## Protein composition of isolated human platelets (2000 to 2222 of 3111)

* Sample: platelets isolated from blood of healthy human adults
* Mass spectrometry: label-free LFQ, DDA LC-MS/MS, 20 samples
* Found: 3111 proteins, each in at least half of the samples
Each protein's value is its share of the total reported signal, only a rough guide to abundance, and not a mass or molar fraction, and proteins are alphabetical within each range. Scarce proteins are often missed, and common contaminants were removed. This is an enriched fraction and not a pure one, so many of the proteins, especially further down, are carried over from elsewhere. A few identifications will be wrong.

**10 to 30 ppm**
* ACOT13 (Acyl-coenzyme A thioesterase 13) [Q9NPJ3]  annotated in: cytoplasm and cytosol
* ACP2 (Lysosomal acid phosphatase) [P11117]  annotated in: lysosome
* ARFGAP2 (ADP-ribosylation factor GTPase-activating protein 2) [Q8N6H7]  annotated in: cytoplasm and Golgi
* CCDC91 (Coiled-coil domain-containing protein 91) [Q7Z6B0]  annotated in: membrane and Golgi
* CTSW (Cathepsin W) [P56202]  annotated in: endoplasmic reticulum
* DNPEP (Aspartyl aminopeptidase) [Q9ULA0]  annotated in: cytoplasm
* HPS4 (BLOC-3 complex member HPS4) [Q9NQG7]
* IL18 (Interleukin-18) [Q14116]  annotated in: cytoplasm and cytosol
* MRTFB (Myocardin-related transcription factor B) [Q9ULH7]  annotated in: nucleus
* NAXE (NAD(P)H-hydrate epimerase) [Q8NCW5]  annotated in: mitochondrion and secreted
* PAPSS2 (Bifunctional 3'-phosphoadenosine 5'-phosphosulfate synthase 2) [O95340]
* PIK3R4 (Phosphoinositide 3-kinase regulatory subunit 4) [Q99570]  annotated in: late endosome and cytoplasmic vesicle
* RIMS1 (Regulating synaptic membrane exocytosis protein 1) [Q86UR5]  annotated in: cell membrane and synapse
* RIN3 (Ras and Rab interactor 3) [Q8TB24]  annotated in: cytoplasm and cytoplasmic vesicle
* SLC25A12 (Electrogenic aspartate/glutamate antiporter SLC25A12, mitochondrial) [O75746]  annotated in: mitochondrion
* SOS1 (Son of sevenless homolog 1) [Q07889]
* SRPRB (Signal recognition particle receptor subunit beta) [Q9Y5M8]  annotated in: endoplasmic reticulum
* STX16 (Syntaxin-16) [O14662]  annotated in: Golgi and cytoplasm
* SYAP1 (Synapse-associated protein 1) [Q96A49]  annotated in: cytoplasm and perinuclear region
* TRIOBP (TRIO and F-actin-binding protein) [Q9H2D6]  annotated in: nucleus and cytoplasm
* ZSWIM8 (Zinc finger SWIM domain-containing protein 8) [A7E2V4]  annotated in: cytoplasm and cytosol

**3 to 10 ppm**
* AAMDC (Mth938 domain-containing protein) [Q9H7C9]  annotated in: cytoplasm
* ABCB6 (ATP-binding cassette sub-family B member 6) [Q9NP58]  annotated in: cell membrane and mitochondrion
* ACAA2 (3-ketoacyl-CoA thiolase, mitochondrial) [P42765]  annotated in: mitochondrion
* ACOT2/ACOT1 (Acyl-coenzyme A thioesterase 2, mitochondrial) [P49753]  annotated in: mitochondrion
* ACSL1 (Long-chain-fatty-acid--CoA ligase 1) [P33121]  annotated in: mitochondrion and peroxisome
* ADISSP (Adipose-secreted signaling protein) [Q9GZN8]  annotated in: secreted
* AIMP2 (Aminoacyl tRNA synthase complex-interacting multifunctional protein 2) [Q13155]  annotated in: cytoplasm and cytosol
* AMBP (Protein AMBP) [P02760]  annotated in: secreted and endoplasmic reticulum
* APAF1 (Apoptotic protease-activating factor 1) [O14727]  annotated in: cytoplasm
* ARHGAP32 (Rho GTPase-activating protein 32) [A7KAX9]  annotated in: postsynaptic density and cell projection
* ARHGEF10 (Rho guanine nucleotide exchange factor 10) [O15013]
* ARL15 (ADP-ribosylation factor-like protein 15) [Q9NXU5]
* ARMT1 (Damage-control phosphatase ARMT1) [Q9H993]
* ATG3 (Ubiquitin-like-conjugating enzyme ATG3) [Q9NT62]  annotated in: cytoplasm
* ATG9A (Autophagy-related protein 9A) [Q7Z3C6]  annotated in: preautophagosomal structure membrane and cytoplasmic vesicle
* ATP6AP2 (Renin receptor) [O75787]  annotated in: endoplasmic reticulum and lysosome
* AUP1 (Lipid droplet-regulating VLDL assembly factor AUP1) [Q9Y679]  annotated in: endoplasmic reticulum and lipid droplet
* BAD (Bcl2-associated agonist of cell death) [Q92934]  annotated in: mitochondrion and cytoplasm
* BCL2L13 (Bcl-2-like protein 13) [Q9BXK5]  annotated in: mitochondrion and nucleus
* BORCS6 (BLOC-1-related complex subunit 6) [Q96GS4]  annotated in: lysosome
* C5 (Complement C5) [P01031]  annotated in: secreted and target cell membrane
* CARS2 (Probable cysteine--tRNA ligase, mitochondrial) [Q9HA77]  annotated in: mitochondrion
* CCDC22 (Coiled-coil domain-containing protein 22) [O60826]  annotated in: endosome and cytoplasm
* CCDC43 (Coiled-coil domain-containing protein 43) [Q96MW1]
* CD46 (Membrane cofactor protein) [P15529]  annotated in: cytoplasmic vesicle and secretory vesicle
* CDH6 (Cadherin-6) [P55285]  annotated in: cell membrane
* CERT1 (Ceramide transfer protein) [Q9Y5P4]  annotated in: cytoplasm and Golgi
* CHP1 (Calcineurin B homologous protein 1) [Q99653]  annotated in: nucleus and cytoplasm
* CIAO1 (Probable cytosolic iron-sulfur protein assembly protein CIAO1) [O76071]  annotated in: cytoplasm
* CLEC2L (C-type lectin domain family 2 member L) [P0C7M8]  annotated in: membrane
* COG2 (Conserved oligomeric Golgi complex subunit 2) [Q14746]  annotated in: Golgi
* COG3 (Conserved oligomeric Golgi complex subunit 3) [Q96JB2]  annotated in: Golgi
* COL6A3 (Collagen alpha-3(VI) chain) [P12111]  annotated in: secreted and extracellular space
* CORO7 (Coronin-7) [P57737]  annotated in: Golgi and cytoplasmic vesicle
* CSNK1G1 (Casein kinase I isoform gamma-1) [Q9HCP0]  annotated in: cytoplasm
* DCTN6 (Dynactin subunit 6) [O00399]  annotated in: cytoplasm and cytoskeleton
* DCUN1D1 (DCN1-like protein 1) [Q96GG9]  annotated in: nucleus and cytoplasm
* DDI2 (Protein DDI1 homolog 2) [Q5TDH0]  annotated in: cytoplasm and cytosol
* DGKA (Diacylglycerol kinase alpha) [P23743]  annotated in: cytoplasm and cytosol
* DHRS4/DHRS4L2 (Dehydrogenase/reductase SDR family member 4) [Q9BTZ2]  annotated in: peroxisome and nucleus
* DNAJC10 (DnaJ homolog subfamily C member 10) [Q8IXB1]  annotated in: endoplasmic reticulum
* DOLPP1 (Dolichyldiphosphatase 1) [Q86YN1]  annotated in: endoplasmic reticulum
* DYRK1A (Dual specificity tyrosine-phosphorylation-regulated kinase 1A) [Q13627]  annotated in: nucleus
* EFHD2 (EF-hand domain-containing protein D2) [Q96C19]  annotated in: membrane raft
* EFL1 (Elongation factor-like GTPase 1) [Q7Z2Z2]
* EFR3A (Protein EFR3 homolog A) [Q14156]  annotated in: cell membrane and cytoplasm
* EIF3F (Eukaryotic translation initiation factor 3 subunit F) [O00303]  annotated in: cytoplasm
* EIPR1 (EARP and GARP complex-interacting protein 1) [Q53HC9]  annotated in: Golgi
* EMC2 (ER membrane protein complex subunit 2) [Q15006]  annotated in: endoplasmic reticulum
* ERLIN1 (Erlin-1) [O75477]  annotated in: endoplasmic reticulum
* EXOC8 (Exocyst complex component 8) [Q8IYI6]  annotated in: cytoplasm and perinuclear region
* FADD (FAS-associated death domain protein) [Q13158]  annotated in: cytoplasm
* FASTKD5 (FAST kinase domain-containing protein 5, mitochondrial) [Q7L8L6]  annotated in: mitochondrion
* FIBP (Acidic fibroblast growth factor intracellular-binding protein) [O43427]  annotated in: nucleus and endomembrane system
* FNTA (Protein farnesyltransferase/geranylgeranyltransferase type-1 subunit alpha) [P49354]
* G3BP1 (Ras GTPase-activating protein-binding protein 1) [Q13283]  annotated in: cytoplasm and cytosol
* GALK2 (N-acetylgalactosamine kinase) [Q01415]
* GALT (Galactose-1-phosphate uridylyltransferase) [P07902]
* GCA (Grancalcin) [P28676]  annotated in: cytoplasm and cytoplasmic granule membrane
* GFUS (GDP-L-fucose synthase) [Q13630]
* GHDC (GH3 domain-containing protein) [Q8N2G8]  annotated in: endoplasmic reticulum and nucleus
* GIPC1 (PDZ domain-containing protein GIPC1) [O14908]  annotated in: cytoplasm and membrane
* GLG1 (Golgi apparatus protein 1) [Q92896]  annotated in: Golgi and cytoplasm
* GMPS (GMP synthase [glutamine-hydrolyzing]) [P49915]  annotated in: cytoplasm and cytosol
* GNL1 (Guanine nucleotide-binding protein-like 1) [P36915]
* GNS (N-acetylglucosamine-6-sulfatase) [P15586]  annotated in: lysosome
* GOLGA4 (Golgin subfamily A member 4) [Q13439]  annotated in: cytoplasm and Golgi
* GOSR1 (Golgi SNAP receptor complex member 1) [O95249]  annotated in: Golgi
* GPAT4 (Glycerol-3-phosphate acyltransferase 4) [Q86UL3]  annotated in: endoplasmic reticulum
* GRB10 (Growth factor receptor-bound protein 10) [Q13322]  annotated in: cytoplasm
* HDHD3 (Haloacid dehalogenase-like hydrolase domain-containing protein 3) [Q9BSH5]
* HEXA (Beta-hexosaminidase subunit alpha) [P06865]  annotated in: lysosome
* HGD (Homogentisate 1,2-dioxygenase) [Q93099]
* HS1BP3 (HCLS1-binding protein 3) [Q53T59]
* HSD17B11 (Estradiol 17-beta-dehydrogenase 11) [Q8NBQ5]  annotated in: endoplasmic reticulum and lipid droplet
* HSDL1 (Inactive hydroxysteroid dehydrogenase-like protein 1) [Q3SXM5]  annotated in: mitochondrion
* IFI35 (Interferon-induced 35 kDa protein) [P80217]  annotated in: cytoplasm and nucleus
* IGBP1 (Immunoglobulin-binding protein 1) [P78318]  annotated in: cytoplasm
* IL6ST (Interleukin-6 receptor subunit beta) [P40189]  annotated in: cell membrane and secreted
* INAFM2 (Putative transmembrane protein INAFM2) [P0DMQ5]  annotated in: membrane
* ITIH2 (Inter-alpha-trypsin inhibitor heavy chain H2) [P19823]  annotated in: secreted
* LAMA4 (Laminin subunit alpha-4) [Q16363]  annotated in: secreted and extracellular space
* LAMC1 (Laminin subunit gamma-1) [P11047]  annotated in: secreted and extracellular space
* LARP1 (La-related protein 1) [Q6PKG0]  annotated in: cytoplasm and cytoplasmic granule
* LCLAT1 (Lysocardiolipin acyltransferase 1) [Q6UWP7]  annotated in: endoplasmic reticulum
* LRSAM1 (E3 ubiquitin-protein ligase LRSAM1) [Q6UWE0]  annotated in: cytoplasm
* LY75 (Lymphocyte antigen 75) [O60449]  annotated in: membrane
* LYST (Lysosomal-trafficking regulator) [Q99698]  annotated in: cytoplasm
* LYZ (Lysozyme C) [P61626]  annotated in: secreted
* MAN1A1 (Mannosyl-oligosaccharide 1,2-alpha-mannosidase IA) [P33908]  annotated in: Golgi
* MAP3K7 (Mitogen-activated protein kinase kinase kinase 7) [O43318]  annotated in: cytoplasm and cell membrane
* MAT2A (S-adenosylmethionine synthase isoform type-2) [P31153]
* MCCC2 (Methylcrotonoyl-CoA carboxylase beta chain, mitochondrial) [Q9HCC0]  annotated in: mitochondrion
* MCFD2 (Multiple coagulation factor deficiency protein 2) [Q8NI22]  annotated in: endoplasmic reticulum and Golgi
* METTL26 (Methyltransferase-like 26) [Q96S19]
* MFSD2B/MFSD2A (Sphingosine-1-phosphate transporter MFSD2B) [A6NFX1]  annotated in: cell membrane
* MGAT4B (Alpha-1,3-mannosyl-glycoprotein 4-beta-N-acetylglucosaminyltransferase B) [Q9UQ53]  annotated in: Golgi
* MIA2 (Melanoma inhibitory activity protein 2) [Q96PC5]  annotated in: endoplasmic reticulum
* MICU2 (Calcium uptake protein 2, mitochondrial) [Q8IYU8]  annotated in: mitochondrion
* MIF4GD (MIF4G domain-containing protein) [A9UHW6]  annotated in: cytoplasm and nucleus
* MINDY2 (Ubiquitin carboxyl-terminal hydrolase MINDY-2) [Q8NBR6]
* MLKL (Mixed lineage kinase domain-like protein) [Q8NB16]  annotated in: cytoplasm and cell membrane
* MMS19 (MMS19 nucleotide excision repair protein homolog) [Q96T76]  annotated in: nucleus and cytoplasm
* MON2 (Protein MON2 homolog) [Q7Z3U7]  annotated in: early endosome membrane
* MPL (Thrombopoietin receptor) [P40238]  annotated in: cell membrane and Golgi
* MYL6B (Myosin light chain 6B) [P14649]
* NAA10 (N-alpha-acetyltransferase 10) [P41227]  annotated in: cytoplasm and nucleus
* NCOA7 (Nuclear receptor coactivator 7) [Q8NI08]  annotated in: nucleus
* NDUFB3 (NADH dehydrogenase [ubiquinone] 1 beta subcomplex subunit 3) [O43676]  annotated in: mitochondrion
* NDUFB4 (NADH dehydrogenase [ubiquinone] 1 beta subcomplex subunit 4) [O95168]  annotated in: mitochondrion
* NDUFB9 (NADH dehydrogenase [ubiquinone] 1 beta subcomplex subunit 9) [Q9Y6M9]  annotated in: mitochondrion
* NECAP2 (Adaptin ear-binding coat-associated protein 2) [Q9NVZ3]  annotated in: cytoplasmic vesicle and clathrin-coated vesicle membrane
* NFATC1 (Nuclear factor of activated T-cells, cytoplasmic 1) [O95644]  annotated in: cytoplasm and nucleus
* NME4 (Nucleoside diphosphate kinase, mitochondrial) [O00746]  annotated in: mitochondrion
* NUDT16 (U8 snoRNA-decapping enzyme) [Q96DE0]  annotated in: nucleus and nucleoplasm
* OGT (UDP-N-acetylglucosamine--peptide N-acetylglucosaminyltransferase 110 kDa subunit) [O15294]  annotated in: nucleus and cytoplasm
* OPLAH (5-oxoprolinase) [O14841]  annotated in: cytoplasm and cytosol
* ORMDL3 (ORM1-like protein 3) [Q8N138]  annotated in: endoplasmic reticulum
* P3H1 (Prolyl 3-hydroxylase 1) [Q32P28]  annotated in: endoplasmic reticulum and secreted
* PANX1 (Pannexin-1) [Q96RD7]  annotated in: cell membrane and endoplasmic reticulum
* PARP14 (Protein mono-ADP-ribosyltransferase PARP14) [Q460N5]  annotated in: nucleus and cytoplasm
* PAWR (PRKC apoptosis WT1 regulator protein) [Q96IZ0]  annotated in: cytoplasm and nucleus
* PCLO (Protein piccolo) [Q9Y6V0]  annotated in: presynaptic active zone
* PCNP (PEST proteolytic signal-containing nuclear protein) [Q8WW12]  annotated in: nucleus
* PDE4DIP (Myomegalin) [Q5VU43]  annotated in: Golgi and cytoplasm
* PDHX (Pyruvate dehydrogenase protein X component, mitochondrial) [O00330]  annotated in: mitochondrion
* PDZD8 (PDZ domain-containing protein 8) [Q8NEN9]  annotated in: endoplasmic reticulum
* PEX14 (Peroxisomal membrane protein PEX14) [O75381]  annotated in: peroxisome
* PFDN5 (Prefoldin subunit 5) [Q99471]  annotated in: nucleus and cytoplasm
* PHKB (Phosphorylase b kinase regulatory subunit beta) [Q93100]  annotated in: cell membrane
* PMM2 (Phosphomannomutase 2) [O15305]  annotated in: cytoplasm
* PNPLA6 (Patatin-like phospholipase domain-containing protein 6) [Q8IY17]  annotated in: endoplasmic reticulum
* PNPO (Pyridoxine-5'-phosphate oxidase) [Q9NVS9]
* PON2 (Paraoxonase) [G3XAK4]
* PPIP5K2 (Inositol hexakisphosphate and diphosphoinositol-pentakisphosphate kinase 2) [O43314]  annotated in: cytoplasm and cytosol
* PPM1B (Protein phosphatase 1B) [O75688]  annotated in: cytoplasm and cytosol
* PPP2CB (Serine/threonine-protein phosphatase 2A catalytic subunit beta isoform) [P62714]  annotated in: cytoplasm and nucleus
* PRKAB2 (5'-AMP-activated protein kinase subunit beta-2) [O43741]
* PRKAR1B (cAMP-dependent protein kinase type I-beta regulatory subunit) [P31321]  annotated in: cell membrane
* PRXL2B (Prostamide/prostaglandin F synthase) [Q8TBF2]  annotated in: cytoplasm and cytosol
* PTER (N-acetyltaurine hydrolase) [Q96BW5]  annotated in: cytoplasm and cytosol
* PTPN7 (Tyrosine-protein phosphatase non-receptor type 7) [P35236]  annotated in: cytoplasm and cytoskeleton
* RAB33A (Ras-related protein Rab-33A) [Q14088]  annotated in: cell membrane
* RABGGTA (Geranylgeranyl transferase type-2 subunit alpha) [Q92696]
* RABL6 (Rab-like protein 6) [Q3YEC7]  annotated in: cytoplasm and nucleus
* RBCK1 (RanBP-type and C3HC4-type zinc finger-containing protein 1) [Q9BYM8]
* RBPMS2 (RNA-binding protein with multiple splicing 2) [Q6ZRY4]  annotated in: cytoplasm and nucleus
* REPS2 (RalBP1-associated Eps domain-containing protein 2) [Q8NFH8]  annotated in: cytoplasm
* RHOT1 (Mitochondrial Rho GTPase 1) [Q8IXI2]  annotated in: mitochondrion
* RICTOR (Rapamycin-insensitive companion of mTOR) [Q6R327]  annotated in: cell membrane and endoplasmic reticulum
* RIMOC1 (RAB7A-interacting MON1-CCZ1 complex subunit 1) [A6NDU8]  annotated in: cytoplasm and cytosol
* RMDN3 (Regulator of microtubule dynamics protein 3) [Q96TC7]  annotated in: mitochondrion and cytoplasm
* RNF214 (RING finger protein 214) [Q8ND24]
* RNF31 (E3 ubiquitin-protein ligase RNF31) [Q96EP0]  annotated in: cytoplasm
* RPS6KA1 (Ribosomal protein S6 kinase alpha-1) [Q15418]  annotated in: nucleus and cytoplasm
* SCFD2 (Sec1 family domain-containing protein 2) [Q8WU76]
* SCRN2 (Secernin-2) [Q96FV2]
* SELENOT (Thioredoxin reductase-like selenoprotein T) [P62341]  annotated in: endoplasmic reticulum
* SERBP1 (SERPINE1 mRNA-binding protein 1) [Q8NC51]  annotated in: cytoplasm and nucleus
* SERINC3 (Serine incorporator 3) [Q13530]  annotated in: cell membrane and Golgi
* SERPIND1 (Heparin cofactor 2) [P05546]
* SERPINF1 (Pigment epithelium-derived factor) [P36955]  annotated in: secreted and melanosome
* SERPING1 (Plasma protease C1 inhibitor) [P05155]  annotated in: secreted
* SH3BP1 (SH3 domain-binding protein 1) [Q9Y3L3]  annotated in: cell projection and cell junction
* SLC18A2 (Synaptic vesicular amine transporter) [Q05940]  annotated in: cytoplasmic vesicle and secretory vesicle
* SLC25A46 (Mitochondrial outer membrane protein SLC25A46) [Q96AG3]  annotated in: mitochondrion
* SLC3A2 (Amino acid transporter heavy chain SLC3A2) [P08195]  annotated in: apical cell membrane and cell membrane
* SNX1 (Sorting nexin-1) [Q13596]  annotated in: endosome membrane and Golgi
* SPTLC1 (Serine palmitoyltransferase 1) [O15269]  annotated in: endoplasmic reticulum
* SRGAP2 (SLIT-ROBO Rho GTPase-activating protein 2) [O75044]  annotated in: cell membrane and cell projection
* SRPRA (Signal recognition particle receptor subunit alpha) [P08240]  annotated in: endoplasmic reticulum
* ST6GAL1 (Beta-galactoside alpha-2,6-sialyltransferase 1) [P15907]  annotated in: Golgi and secreted
* STON1 (Stonin-1) [Q9Y6Q2]  annotated in: cytoplasm and membrane
* STUB1 (E3 ubiquitin-protein ligase CHIP) [Q9UNE7]  annotated in: cytoplasm and nucleus
* SUCLG1 (Succinate--CoA ligase [ADP/GDP-forming] subunit alpha, mitochondrial) [P53597]  annotated in: mitochondrion
* TACC3 (Transforming acidic coiled-coil-containing protein 3) [Q9Y6A5]  annotated in: cytoplasm and cytoskeleton
* TARDBP (TAR DNA-binding protein 43) [Q13148]  annotated in: nucleus and cytoplasm
* TBC1D20 (TBC1 domain family member 20) [Q96BZ9]  annotated in: membrane
* TBRG4 (FAST kinase domain-containing protein 4) [Q969Z0]  annotated in: mitochondrion
* TIMM44 (Mitochondrial import inner membrane translocase subunit TIM44) [O43615]  annotated in: mitochondrion
* TMEM87B (Transmembrane protein 87B) [Q96K49]  annotated in: Golgi
* TNXB (Tenascin-X) [P22105]  annotated in: secreted and extracellular space
* TOR1A (Torsin-1A) [O14656]  annotated in: endoplasmic reticulum and nucleus
* TRIM21 (E3 ubiquitin-protein ligase TRIM21) [P19474]  annotated in: cytoplasm and cytoplasmic vesicle
* TRIP11 (Thyroid receptor-interacting protein 11) [Q15643]  annotated in: Golgi and cytoplasm
* TUBGCP3 (Gamma-tubulin complex component 3) [Q96CW5]  annotated in: cytoplasm and cytoskeleton
* UBE2Z (Ubiquitin-conjugating enzyme E2 Z) [Q9H832]  annotated in: cytoplasm and nucleus
* UCHL5 (Ubiquitin carboxyl-terminal hydrolase isozyme L5) [Q9Y5K5]  annotated in: cytoplasm and nucleus
* UQCR10 (Cytochrome b-c1 complex subunit 9) [Q9UDW1]  annotated in: mitochondrion
* USP4 (Ubiquitin carboxyl-terminal hydrolase 4) [Q13107]  annotated in: cytoplasm and nucleus
* UXS1 (UDP-glucuronic acid decarboxylase 1) [Q8NBZ7]  annotated in: Golgi
* VAMP5 (Vesicle-associated membrane protein 5) [O95183]  annotated in: cell membrane and endomembrane system
* VPS11 (Vacuolar protein sorting-associated protein 11 homolog) [B7Z879]
* VPS18 (Vacuolar protein sorting-associated protein 18 homolog) [Q9P253]  annotated in: late endosome membrane and lysosome
* VPS33A (Vacuolar protein sorting-associated protein 33A) [Q96AX1]  annotated in: cytoplasmic vesicle and late endosome membrane
* VPS36 (Vacuolar protein-sorting-associated protein 36) [Q86VN1]  annotated in: cytoplasm and endosome
* VPS4A (Vacuolar protein sorting-associated protein 4A) [Q9UN37]  annotated in: late endosome membrane and midbody
* VPS51 (Vacuolar protein sorting-associated protein 51 homolog) [Q9UID3]  annotated in: Golgi and recycling endosome
* VWA8 (von Willebrand factor A domain-containing protein 8) [A3KMH1]  annotated in: mitochondrion and peroxisome
* WASHC5 (WASH complex subunit 5) [Q12768]  annotated in: cytoplasm and cytosol
* WDR26 (WD repeat-containing protein 26) [Q9H7D7]  annotated in: cytoplasm and nucleus
* XPOT (Exportin-T) [O43592]  annotated in: nucleus and cytoplasm